dnaN (Beta sliding clamp), Clostridioides difficile

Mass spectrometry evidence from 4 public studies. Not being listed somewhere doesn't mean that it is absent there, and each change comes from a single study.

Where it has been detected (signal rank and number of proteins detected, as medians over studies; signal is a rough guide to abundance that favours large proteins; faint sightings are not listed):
  cultured cells (Clostridioides difficile with Agathobacter rectalis); #190 of 1700 (1 study)
  cultured cells; #270 of 1600 (3 studies, 220 to 340)
  spores; #450 of 1100 (1 study)